# Cerebrospinal fluid of A30P alpha-synuclein transgenic versus wild-type mice at 11 months

Transgenic mice expressing human A30P-mutant alpha-synuclein in neurons, a model of familial Parkinson's disease, were compared with wild-type mice at 11 months of age. Cerebrospinal fluid proteins were measured by label-free mass spectrometry.

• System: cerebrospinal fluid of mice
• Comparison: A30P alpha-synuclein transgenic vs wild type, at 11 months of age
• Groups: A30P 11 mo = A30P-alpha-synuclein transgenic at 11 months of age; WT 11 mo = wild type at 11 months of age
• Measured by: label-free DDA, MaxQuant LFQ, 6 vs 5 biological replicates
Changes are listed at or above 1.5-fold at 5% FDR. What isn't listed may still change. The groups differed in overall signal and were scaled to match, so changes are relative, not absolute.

Of 584 proteins tested, 1 was higher and none lower in “A30P 11 mo” than in “WT 11 mo”.

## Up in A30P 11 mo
gene	protein	fold	same direction in
SNCA	Alpha-synuclein	24×	6/6

Alpha-synuclein is about 24-fold higher in transgenic CSF, reflecting secretion or release of the neuronal transgene product into CSF. A faint signal in a few wild-type animals may come from peptides shared with mouse alpha-synuclein.